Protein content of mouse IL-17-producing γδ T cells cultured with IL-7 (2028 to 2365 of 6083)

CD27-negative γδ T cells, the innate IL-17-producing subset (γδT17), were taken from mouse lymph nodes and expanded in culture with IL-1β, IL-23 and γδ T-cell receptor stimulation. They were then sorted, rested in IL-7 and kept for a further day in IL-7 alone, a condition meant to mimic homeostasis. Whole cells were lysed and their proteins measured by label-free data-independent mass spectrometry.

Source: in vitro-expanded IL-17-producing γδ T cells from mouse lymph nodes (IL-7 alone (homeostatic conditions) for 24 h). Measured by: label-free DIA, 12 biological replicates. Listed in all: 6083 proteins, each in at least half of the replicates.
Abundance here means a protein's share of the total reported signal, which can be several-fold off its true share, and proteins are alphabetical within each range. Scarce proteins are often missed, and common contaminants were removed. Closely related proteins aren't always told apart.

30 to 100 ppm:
* Abi3
* Abraxas2
* Acad9
* Acot13
* Adam10
* Add3
* Agps
* Akr1b7
* Aldh16a1
* Aldh3a2
* Amdhd2
* Ampd2
* Ankfy1
* Ankrd17
* Ankrd52
* Ap3m1
* Apaf1
* Apoo
* Aqr
* Araf
* Arhgap17
* Arhgap26
* Aspscr1
* Atad2
* Atg3
* Atl3
* Atp5pf
* Atp6v1f
* Atp6v1g1
* Aurkb
* Bacc1
* Bles03
* Bltp3b
* Bnip2
* Bola2
* Bpnt1
* Bud31
* Bzw2
* C4b
* Cab39
* Cactin
* Camk2d
* Cars1
* Casp6
* Ccm2
* Cd3d
* Chd2
* Chd8
* Chtop
* Ciao2a
* Cirbp
* Clip1
* Clns1a
* Cnp
* Cops2
* Cops6
* Cops8
* Cpsf2
* Cpsf3
* Cpt1a
* Cpt2
* Crnkl1
* Csnk1a1
* Ctnnbl1
* Ctps2
* Cul2
* Cyb5r1
* Cytip
* Dcaf8
* Dck
* Dcp1a
* Dctn3
* Dctn5
* Ddi2
* Dhcr24
* Dis3
* Dnajc1
* Dok2
* Dpy30
* Ech1
* Eci2
* Eed
* Eefsec
* Ehd3
* Emc7
* Endod1
* Eps15
* Eps15l1
* Etv6
* Exoc4
* Fads2
* FAM120A
* Fam177a1
* Fam3c
* Fech
* Fgfr1op2
* Fhl3
* Fhod1
* Flot1
* Fmr1
* Foxk1
* Foxo1
* Fuca1
* Gaa
* Gab3
* Galns
* Gbe1
* Gbp3
* Gid8
* Gimap1
* Gla
* Glul
* Gpsm3
* Grk6
* Gtf2b
* Gtf2e1
* Gusb
* Gyg1
* Hdac2
* Hdhd5
* Helz
* Hmbs
* Hmgb3
* Hmgcl
* Hspa4l
* Htatip2
* Htatsf1
* Iars2
* Icos
* Ifngr1
* Ikzf2
* Incenp
* Inpp5b
* Inpp5f
* Ipo7
* Irgq
* Itgav
* Jade2
* Keap1
* Kifc1
* Kntc1
* Kpna3
* Krit1
* Lactb2
* Lamtor2
* Laptm5
* Larp4
* Lilrb4a
* Lpcat1
* Lrch1
* Lrch4
* Lrif1
* Lta
* Lzic
* Magt1
* Mat2b
* Mavs
* Mdp1
* Mesd
* Metap1
* Mfsd10
* Micos13
* Mien1
* Mier1
* Mpp1
* Mrpl24
* Mrpl38
* Mrps23
* Mrps25
* Mrps30
* Msi2
* Mta3
* Mthfd2
* Mtnd4
* Mtx2
* Mzt2
* Nacc1
* Nadk
* Nat2
* Ncaph
* Ncbp2
* Nck1
* Ncln
* Ndufa9
* Ndufab1
* Ndufb3
* Ndufs5
* Necap2
* Nfatc1
* Noc2l
* Nolc1
* Nop14
* Npc1
* Nubp1
* Nudt16l1
* Nup54
* Nup85
* Nup88
* Osbp
* Osgep
* Oxsm
* Pafah1b3
* Paox
* Pbrm1
* Pck2
* Pcyt2
* Pdcd5
* Pdcl3
* Pde5a
* Pdk3
* Pdxk
* Pepd
* Pi4ka
* Pip4k2b
* Pitrm1
* Pml
* Polr2e
* Ppox
* Ppp1r8
* Ppp2r5c
* Ppp3ca
* Prc1
* Preb
* Prim1
* Prp4k
* Prpf38a
* Prpf38b
* Prrc1
* Prrc2c
* Psmd9
* Ptgr2
* Ptpn11
* Ptpre
* Pum2
* Pycr3
* Qrich1
* Rab3d
* Rab3gap1
* Rab9a
* Rad23a
* Rad50
* Rae1
* Ralb
* Rbbp6
* Rbm22
* Rfc3
* Rfc5
* Rnf13
* Rnmt
* Rrp12
* RtcA
* Runx1
* Runx2
* Safb2
* Scaf8
* Scarb2
* Scyl2
* Sec23ip
* Selenof
* Selenoh
* Selenos
* Setd3
* Slamf1
* Slbp
* Slc25a1
* Slc30a7
* Slc4a7
* Smarca4
* Snrpb2
* Snw1
* Son
* Sord
* Spag7
* Sptan1
* Srp19
* Srrm1
* Ssbp1
* Stat5b
* Stat6
* Stk38
* Stt3b
* Stx7
* Suclg2
* Sympk
* Synj2bp
* Taok3
* Tbc1d15
* Tbk1
* Tcerg1
* Tcof1
* Tfrc
* Themis
* Thoc2
* Thoc3
* Tmco1
* Tmem176b
* Tmem263
* Tmem9b
* Tnfaip8l2
* Tp53rkb
* Trappc12
* Trappc4
* Tut7
* Twf1
* Txlna
* Txnip
* Tyms
* Ubap2
* Ube4b
* Ubqln2
* Ufm1
* Ugp2
* Unc13d
* Uqcr10
* Usp19
* Usp24
* Usp7
* Utp23
* Utp6
* Vamp3
* Vamp8
* Vat1
* Vps13c
* Vps26b
* Vps28
* Wdr12
* Wdr44
* Wdr5
* Wdr77
* Xpo5
* Xrn1
* Xrn2
* Yme1l1
* Yrdc
* Zc3h11a
* Zc3h18
* Zcchc8
* Zranb2